# RNA guanine-N7 methyltransferase activating subunit (RAMAC) in Homo sapiens

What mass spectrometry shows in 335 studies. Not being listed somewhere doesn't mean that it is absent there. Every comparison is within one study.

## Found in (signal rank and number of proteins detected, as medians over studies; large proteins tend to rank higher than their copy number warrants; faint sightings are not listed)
neurons; #750 of 5800 (1 study)
Merkel cell carcinoma xenograft tumor (Homo sapiens with Mus musculus); #1100 of 11000 (1 study)
double-positive cells; #920 of 5800 (1 study)
medulloblastoma tumor; #1200 of 8300 (1 study)
NBL-S cells; #910 of 3900 (1 study)
NLF cells; #870 of 3600 (1 study)
melanoma cells; #1300 of 7400 (1 study)
telencephalic organoids; #1100 of 5900 (1 study)
neural retina; #500 of 810 (1 study)
VL-17A cells; #1400 of 6100 (1 study)
KCNR cells; #1700 of 8700 (1 study)
OPM-2 cells; #1800 of 8100 (1 study)
LP-1 cells; #1900 of 8100 (1 study)
teratoma; #1300 of 3400 (1 study)
Mast97 cells; #2100 of 8700 (1 study)
MAST109 cells; #2100 of 8700 (1 study)
stem cell-derived islets; #1700 of 4700 (1 study)
giant cell tumor of bone cells; #2200 of 7000 (1 study)
kidney organoids; #1500 of 3500 (1 study)
SK-MEL-2 cells; #2200 of 6600 (1 study)
A375 cells; #2300 of 7400 (6 studies, 1100 to 4900)
SK-MEL-239 cells; #1900 of 4700 (1 study)
neural progenitor cells; #2200 of 6500 (4 studies, 550 to 3600)
T-ALL cells; #1300 of 2100 (1 study)
RPMI-8226 cells; #2200 of 6200 (2 studies, 1700 to 2700)
SK-N-BE(2)-C cells; #2000 of 4700 (1 study)
iPSC-derived midbrain dopaminergic neurons; #2400 of 6800 (2 studies, 1900 to 3000)
aortic smooth muscle cells; #2200 of 5300 (1 study)
SH-SY5Y cells; #2600 of 7500 (9 studies, middle half 1800 to 2900)
hESC-derived organoids; #2600 of 7200 (1 study)
SW480 and SW620 cells; #1900 of 3700 (1 study)
medulloblastoma; #2800 of 7700 (2 studies, 1100 to 4500)
cortical plate; #1700 of 2600 (1 study)
LUHMES cells; #2300 of 4700 (2 studies, 1600 to 2900)
LNCaP cells; #2900 of 7700 (2 studies, 2500 to 3300)
DAOY cells; #2800 of 7000 (1 study)
EBC-1 cells; #2300 of 5000 (2 studies, 1200 to 3400)
BeWo b30 cells; #2100 of 4000 (1 study)
BE(2)-C cells; #2500 of 5400 (2 studies, 1700 to 3300)
colon organoids; #2900 of 7500 (1 study)
bone marrow plasma cells; #2200 of 4400 (2 studies, 1600 to 2900)
PC-3 cells; #2800 of 6600 (6 studies, 1500 to 4700)
U2OS cells; #2800 of 6900 (10 studies, middle half 2000 to 3500)
LS174T cells; #2000 of 3500 (1 study)
WM-266-4 cells; #1700 of 2500 (1 study)
iPSC-derived cardiomyocytes; #2800 of 6500 (3 studies, 2700 to 3100)
pluripotent stem cells; #2600 of 5600 (1 study)
Calu-3 cells; #3000 of 7400 (1 study)
iPSC-derived cardiomyocyte differentiation culture; #2300 of 4400 (1 study)
monocytes; #2200 of 3900 (1 study)
Ramos cells; #2900 of 6600 (3 studies, 2700 to 4300)
HMC3 cells; #3200 of 8100 (2 studies, 2500 to 3900)
NCI-H660 cells; #3500 of 9500 (1 study)
skin fibroblasts; #2700 of 5700 (3 studies, 2000 to 3000)
endothelial colony forming cells; #3300 of 8300 (1 study)
trophectoderm-like cells; #3400 of 8600 (1 study)
H1299 cells; #3200 of 7500 (2 studies, 3000 to 3400)
prostate cancer cells; #3600 of 9600 (1 study)
pericytes (Homo sapiens with Severe acute respiratory syndrome coronavirus 2); #3000 of 6500 (1 study)
induced pluripotent stem cells; #3300 of 7800 (6 studies, 1800 to 4300)
MEG-01 cells; #3200 of 7300 (2 studies, 2700 to 3700)
Caco-2 cells; #3200 of 7400 (1 study)
QBI-293 cells; #3100 of 7000 (1 study)
mobilized peripheral blood CD34+ cells; #3400 of 8300 (1 study)
esophagus; #3000 of 6000 (1 study)
MCF7 cells; #3100 of 6600 (10 studies, middle half 3000 to 4700)
skin organoid epidermis; #3200 of 7100 (1 study)
blood outgrowth endothelial cells; #3500 of 8300 (1 study)
cardiac endothelial cells; #3600 of 8400 (1 study)
kidney endothelial cells; #3600 of 8500 (1 study)
WM239A cells; #3300 of 7200 (1 study)
Huh7 cells; #3400 of 7500 (8 studies, middle half 2800 to 4100)
K562 cells; #3300 of 7000 (12 studies, middle half 2800 to 3700)
DLD-1 cells; #3200 of 6800 (4 studies, 2400 to 6400)
cultured cancer cells; #3600 of 8300 (1 study)
SW48 cells; #2300 of 3400 (1 study)
MDA-MB-231 cells; #3400 of 7000 (9 studies, middle half 3100 to 3500)
colon cancer cells; #3100 of 6100 (1 study)
microglia; #3400 of 7200 (1 study)
GAMG cells; #3300 of 6600 (1 study)
lung endothelial cells; #3700 of 8500 (1 study)
THP-1 cells; #3200 of 6400 (3 studies, 2400 to 4900)
liver endothelial cells; #3700 of 8400 (1 study)
LX-2 cells; #3500 of 7300 (2 studies, 3200 to 3700)
BT-474 cells; #3600 of 8000 (2 studies, 2700 to 4600)
RPTEC/TERT1 cells; #2600 of 4000 (1 study)
MelJuSo cells; #3300 of 6700 (1 study)
HAP1 cells; #3400 of 7100 (5 studies, 2500 to 3900)
KYSE-270 cells; #3700 of 8300 (1 study)
HMy2.C1R cells; #3600 of 7700 (1 study)
AC16 cells; #3300 of 6500 (2 studies, 3100 to 3600)
pericytes (Homo sapiens with Human immunodeficiency virus 1 with Severe acute respiratory syndrome coronavirus 2); #3300 of 6500 (1 study)
memory T cells; #3100 of 5500 (1 study)
T cells; #3000 of 5400 (1 study)
LNCaP AI cells; #3400 of 6700 (1 study)
brain endothelial cells; #3800 of 8500 (1 study)
aortic endothelial cells; #3900 of 8600 (1 study)
Caco-2 cells (Homo sapiens with Severe acute respiratory syndrome coronavirus 2); #3300 of 6300 (2 studies, 3200 to 3500)
HT-29 cells; #3800 of 8300 (4 studies, 1800 to 4600)
OE33 cells; #3100 of 5500 (1 study)
U937 cells; #3500 of 6800 (2 studies, 3200 to 3700)
ARPE-19 cells; #3400 of 6600 (2 studies, 2300 to 4500)
lentoid bodies; #3900 of 8700 (1 study)
CD4+ T cells; #3700 of 7700 (2 studies, 3000 to 4400)
iPSC-derived midbrain progenitor cells; #3400 of 6700 (1 study)
Huh7 cells (Homo sapiens with SARS coronavirus); #3400 of 6500 (1 study)
lymphoma cell lines; #4000 of 9100 (1 study)
OVCAR-3 cells; #3900 of 8700 (2 studies, 3200 to 4700)
22Rv1 cells; #3600 of 7000 (2 studies, 2100 to 5000)
HEK293 cells; #3600 of 7100 (20 studies, middle half 3200 to 4400)
HT-1080 cells; #4000 of 8500 (2 studies, 3700 to 4200)
BT-549 cells; #3700 of 7200 (2 studies, 2800 to 4500)
T47D cells; #3400 of 6400 (2 studies, 3000 to 3900)
leukemic stem/progenitor cells; #3800 of 7800 (1 study)
A549 cells (Homo sapiens with Influenza A virus); #4100 of 8800 (2 studies, 2600 to 5500)
HUVEC-CS cells; #3300 of 5900 (1 study)
MIA PaCa-2 cells; #3500 of 6400 (4 studies, 3200 to 4200)
H460 cells; #3500 of 6500 (1 study)
PANC-1 cells; #3700 of 7200 (2 studies, 3300 to 4100)
A2780 cells; #3800 of 7600 (2 studies, 3200 to 4500)
HCT116 cells; #3400 of 6100 (12 studies, middle half 2800 to 3900)
iPSC-derived microglia; #3500 of 6500 (1 study)
NIH:OVCAR-3 cells; #3100 of 4900 (1 study)
U1 cells (Homo sapiens with Human immunodeficiency virus 1); #3500 of 6400 (1 study)
iPSC-derived retinal pigment epithelium; #3800 of 7600 (1 study)
acute myeloid leukemia cells; #2900 of 4300 (1 study)
HUVEC; #4100 of 8500 (3 studies, 3400 to 6400)
colon; #3100 of 4800 (1 study)
NCI-H2030 cells; #3500 of 6200 (1 study)
MM.1S cells; #3600 of 6400 (4 studies, 2800 to 5500)
pericytes; #3600 of 6500 (1 study)
osteosarcoma cells; #3800 of 7100 (1 study)
WaGa cells (Homo sapiens with Merkel cell polyomavirus); #2900 of 4200 (1 study)
KBM-7 cells; #3900 of 7500 (1 study)
fibroblasts; #3500 of 6100 (2 studies, 3000 to 4100)
LPS141 cells; #3700 of 6600 (1 study)
cerebral organoids; #3700 of 6800 (2 studies, 3400 to 4100)
MDA-MB-468 cells; #4300 of 8800 (2 studies, 3100 to 5400)
PSN1 cells; #4300 of 8900 (1 study)
A549 cells; #3900 of 7400 (13 studies, middle half 3700 to 4400)
monocyte-derived macrophages; #3600 of 6300 (2 studies, 3400 to 3900)
hippocampus; #3200 of 4800 (1 study)
induced neurons; #3800 of 6700 (4 studies, 2100 to 4500)
Ewing sarcoma cells; #4000 of 7300 (1 study)
naive T cells; #3400 of 5400 (1 study)
liver sinusoidal endothelial cells; #3900 of 6800 (1 study)
osteoblasts; #3900 of 7100 (1 study)
iPSC-derived neural cells; #4300 of 8300 (1 study)
T-REx-293 cells; #4400 of 8900 (1 study)
HepG2 cells; #4200 of 8000 (10 studies, middle half 3100 to 5200)
low-grade serous ovarian carcinoma cell lines; #3500 of 5500 (1 study)
THP-1 macrophages; #3500 of 5500 (2 studies, 3200 to 3800)
SNU-C5 cells (Homo sapiens with Escherichia coli); #4500 of 9100 (1 study)
HEK293T cells; #3900 of 6700 (10 studies, middle half 2500 to 4600)
colorectal tumor; #4700 of 10000 (1 study)
SW620 cells; #3500 of 5300 (2 studies, 2300 to 4700)
gastric cancer cell lines; #4200 of 7500 (1 study)
SNU-C5 cells; #4300 of 8000 (1 study)
induced hepatocytes; #3700 of 5900 (1 study)
bone marrow mesenchymal stem cells; #4000 of 7100 (1 study)
HEL92.1.7 cells; #3700 of 5800 (1 study)
SET-2 cells; #3700 of 5900 (1 study)
N/TERT-1 keratinocytes; #4000 of 6900 (1 study)
Kasumi-1 cells; #3500 of 5200 (2 studies, 2900 to 4000)
iPSC-derived astrocytes; #4000 of 6800 (2 studies)
BJ-5ta cells; #3900 of 6400 (1 study)
SW480 cells; #3900 of 6400 (4 studies, 3100 to 4100)
SU.86.86 cells; #4400 of 7900 (1 study)
prostate cancer organoids; #4200 of 7100 (1 study)
DKFZ-BT40 cells; #3800 of 5600 (1 study)
Jurkat cells; #4200 of 6800 (7 studies, 2400 to 6000)
MCF10A cells; #4400 of 7300 (4 studies, 2800 to 5600)
RKO cells; #4400 of 7300 (3 studies, 1000 to 5200)
metastatic pancreatic ductal adenocarcinoma tumor; #4300 of 7000 (1 study)
U-87 MG cells; #4600 of 7900 (2 studies, 4200 to 5000)
lung adenocarcinoma cells; #4400 of 7100 (2 studies, 3500 to 5200)
SKM-1 cells; #4000 of 6000 (1 study)
cervical squamous cell carcinoma cells; #4100 of 6300 (1 study)
ME-1 cells; #4000 of 5800 (1 study)
SaOS-2 cells; #4400 of 7000 (1 study)
exocrine pancreas; #4300 of 6700 (1 study)
Calu-3 cells (Homo sapiens with Severe acute respiratory syndrome coronavirus 2); #4500 of 7400 (3 studies, 3200 to 4600)
1BR3-hTERT cells; #4500 of 7400 (1 study)
iPSC-derived neurons; #4500 of 7400 (2 studies, 3700 to 5400)
TT cells; #4800 of 8100 (1 study)
embryonic stem cells; #4500 of 7200 (3 studies, 3700 to 5900)
RS4;11 cells; #4100 of 5800 (1 study)
SIG-M5 cells; #4100 of 5800 (1 study)
UT-7 cells; #4100 of 5900 (1 study)
HFFF2 cells; #4400 of 6700 (1 study)
SUM159PT cells; #4400 of 6400 (3 studies, 3200 to 4800)
CD8+ CAR-T cells; #4400 of 6400 (1 study)
skin tumor; #4400 of 6500 (1 study)
articular chondrocytes; #4700 of 7200 (1 study)
lung; #5500 of 9800 (2 studies, 4300 to 6600)
SKOV3-IP1 cells; #4400 of 6300 (1 study)
Huh7 cells (Homo sapiens with Severe acute respiratory syndrome coronavirus 2); #4900 of 7600 (1 study)
LS180 cells; #5900 of 11000 (1 study)
cancer cell lines; #4800 of 7300 (1 study)
HaCaT cells; #5400 of 9000 (2 studies, 5100 to 5700)
ovarian tumor; #5200 of 8100 (2 studies, 4600 to 5800)
iPSC-derived macrophages; #5500 of 9100 (1 study)
pancreatic islets; #4800 of 6900 (1 study)
SEM cells; #5300 of 8100 (1 study)
breast; #5000 of 7300 (1 study)
OV81.2 cells; #5000 of 7200 (1 study)
MV4-11 cells; #5400 of 8400 (2 studies, 4900 to 6000)
293T cells (Homo sapiens with Severe acute respiratory syndrome coronavirus 2); #5300 of 7600 (1 study)
HFFF-TERT fibroblasts (Homo sapiens with Human betaherpesvirus 5); #5400 of 7800 (1 study)
COR-L24 cells; #5800 of 8500 (1 study)
head and neck squamous cell carcinoma tumor; #6100 of 9200 (1 study)
SK-MEL-28 cells; #6800 of 11000 (1 study)
kidney tubular epithelial cells; #6300 of 9200 (1 study)
1321N1 cells; #7100 of 11000 (1 study)

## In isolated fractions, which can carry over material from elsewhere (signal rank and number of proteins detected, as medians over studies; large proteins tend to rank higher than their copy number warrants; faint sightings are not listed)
naive pluripotent stem cells, chromatin; #890 of 5600 (1 study)

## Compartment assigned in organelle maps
cytosol (UniProt gives nucleus); SGBS adipocytes, A549 cells
nucleus; SGBS preadipocytes
ribosome (UniProt gives nucleus); iNeurons

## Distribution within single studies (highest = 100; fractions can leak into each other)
G-361 cells 100, SK-MEL-1 cells 75, SK-MEL-3 cells 71, A375 cells 55, down to RPMI-7951 cells 32
MHH-CALL-2 cells 100, CCRF-HSB-2 cells 88, HPB-ALL cells 86, P12-ICHIKAWA cells 85, down to TANOUE cells 40
KYSE-270 cells 100, SU.86.86 cells 68, TT cells 59, COR-L24 cells 36
SK-N-AS cells 100, Jurkat cells 92, CAL-33 cells 51, HEK293T cells 48
SNU-182 cells 100, HuH-1 cells 89, Huh7 cells 72, PLC/PRF/5 cells 61, down to Hep3B cells 21
SNU-182 cells 100, HuH-1 cells 90, Huh7 cells 73, PLC/PRF/5 cells 62, down to Hep3B cells 21

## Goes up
human A549 cells; influenza A virus infection (18 h) vs mock: 1.6-fold (n=3)
cultured human cells; FBL knockdown vs scrambled control, 96 h: 1.4-fold (n=3)
laser-microdissected epithelial cells from human fallopian tube lesions and high-grade serous carcinoma; invasive carcinoma vs FOXJ1-negative epithelium: 1.6-fold (n=6)
human HCC827 lung adenocarcinoma cells; gefitinib-resistant HCC827/GR vs parental HCC827: 1.6-fold (n=3)
human HCT116 colorectal cancer cells; BRG1 knockout after 8 months vs early time point: 1.6-fold (n=2)
human HEK293 cells; COX6B1 knockout vs wild type: 1.5-fold (n=3)
human HEK293 cells; SDHA knockout vs control: 1.5-fold (n=3)
mitoplasts from human HEK293 cells; ATPAF1, ATPAF2 and FMC1 triple knockout vs wild type: 1.9-fold (n=2)
human induced pluripotent stem cells 201B7 vs human dermal fibroblasts HDF1388 in culture; iPSC 201B7 vs parental dermal fibroblasts: 1.8-fold (n=3)
human PANC-1 pancreatic cancer cells; RMC-7977 (168 h) vs DMSO: 1.7-fold (n=3)
human SK-HEP-1 hepatocellular carcinoma cells; 3D culture vs 2D culture: 1.6-fold (n=4)
human SUM159 breast cancer cells; MZ1-resistant vs parental: 1.6-fold (n=4)
human SW620 colorectal adenocarcinoma cells; Pladienolide B (1.5 nM, 48 h) vs untreated: 2-fold (n=3)
chromatin fraction of human U2OS cells; H2O2 (60 min) vs untreated: 1.5-fold (n=4)

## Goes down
human ASC/TERT1 adipose-derived mesenchymal stem cells carrying an empty vector; osteogenic induction for 14 days vs growth medium (day 0), mock control cells: 1.9-fold (n=3)
human ASC/TERT1 adipose-derived mesenchymal stem cells carrying a control shRNA vector; osteogenic induction for 14 days vs growth medium (day 0), control shRNA cells: 2.5-fold (n=3)
human Huh7 hepatoma cells; MERS-CoV infection (24 h) vs mock: 1.3-fold (n=3)
induced hepatocytes differentiated from human iPSCs in culture vs human induced pluripotent stem cells; induced hepatocytes vs iPSCs, both control: 2.2-fold (n=5)
human hiPSC-derived Ngn2-induced neurons vs human hiPSCs; Ngn2-induced neurons (18 days) vs hiPSCs: 2.1-fold (n=2)
human iPSC-derived cells carrying doxycycline-inducible NGN2, cultured feeder-free; day 14 of neuronal induction vs undifferentiated iPSCs: 1.7-fold (n=3)
human iPSC-derived (KOLF2.1J) neurons differentiated for 21 days; HSV-1 (MOI 0.1, 5 days) vs mock infection: 2.9-fold (n=3)
human iPSC-derived (KOLF2.1J) neurons differentiated for 21 days; HSV-1 (MOI 1, 5 days) vs mock infection: quantified only in mock 5 d (n=3)
human Ff-I01 iPSCs differentiated into hepatocyte-like cells in 2D culture; day 13 of differentiation vs day 0 iPSCs: 1.5-fold (n=3)
human Ff-I01 iPSCs differentiated into hepatocyte-like cells in 2D culture; day 17 of differentiation vs day 0 iPSCs: 1.7-fold (n=2)
human Ff-I01 iPSCs differentiated into hepatocyte-like cells in 2D culture; day 21 of differentiation vs day 0 iPSCs: 1.9-fold (n=3)
human MCF-7 breast cancer cells FACS-sorted from 3D spheroids; co-culture with neural progenitor cells vs spheroids alone: 1.3-fold (n=4)
human ReNcell neural stem cells differentiated into neurons; day 18 vs day 0 of neuronal induction, 2D culture: 1.5-fold (n=2)
human ReNcell neural stem cells differentiated into neurons; day 3 vs day 0 of neuronal induction, 3D culture: 1.3-fold (n=2)
human ReNcell neural stem cells differentiated into neurons; day 8 vs day 0 of neuronal induction, 3D culture: 1.8-fold (n=2)
human ReNcell neural stem cells differentiated into neurons; day 18 vs day 0 of neuronal induction, 3D culture: 2.9-fold (n=2)

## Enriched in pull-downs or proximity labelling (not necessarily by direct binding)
streptavidin pull-downs from human cultured cells expressing BirA*-Flag fusions; PHB2-BirA*-Flag pull-down vs BirA*-Flag alone: 6.1-fold (n=3)
streptavidin pull-downs from human HEK293 cells; BirA*Flag-tLT330 pull-down vs BirA*Flag alone: 3.2-fold (n=3)
anti-Flag BAR pull-downs from human MCF7-Tet-Off cells with inducible ERα-Flag; ERα-Flag BAR without doxycycline vs with doxycycline (ERα-Flag silenced): quantified only in ERα-Flag expressed (n=3)
RIME pull-downs from human MCF-7 cells; TRIM24 pull-down vs IgG: quantified only in MCF-7 TRIM24 (n=4)
nucleic acid affinity pull-downs from lysates of human THP-1 cells; poly(I:C) vs poly(C): 3.3-fold (n=4)
nucleic acid affinity pull-downs from lysates of human THP-1 cells; 5' cap ssRNA vs 5' hydroxyl ssRNA: quantified only in ssRNA-CAP (n=3)
nucleic acid affinity pull-downs from lysates of human THP-1 cells; 5' cap1 ssRNA vs 5' hydroxyl ssRNA: quantified only in ssRNA-CAP1 (n=3)
anti-GFP pull-downs from human U2OS cells; GFP-VPS4a pull-down vs GFP control pull-down: quantified only in VPS4a bait (n=3)

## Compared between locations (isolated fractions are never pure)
Homo sapiens; hSYN1::dTomato+ neurons vs SOX2::EGFP+ progenitors at day 40: 1.6-fold higher (n=3)
Homo sapiens; hSYN1::dTomato+ neurons vs SOX2::EGFP+ progenitors at day 90: 1.3-fold higher (n=3)
Homo sapiens; hSYN1::dTomato+ neurons vs SOX2::EGFP+ progenitors at day 120: 1.3-fold higher (n=3)

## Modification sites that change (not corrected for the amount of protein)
S36 phosphorylation (Q9BTL3): human Jurkat T cells; activation for 18 h vs unstimulated: 2-fold higher (n=3)
S36 phosphorylation (Q9BTL3): human RPE1 epithelial cells; DYRK1B-SFB overexpression (doxycycline, 36 h) vs DYRK1B control line: 3.6-fold lower (n=2)
S36 phosphorylation (Q9BTL3): human pluripotent stem cells differentiating into cerebral organoids; 8 days vs 0 min of differentiation: 1.4-fold higher (n=4)
S86 phosphorylation (Q9BTL3): human retinal pigment epithelial cells; okadaic acid vs untreated: 1.4-fold higher (n=3)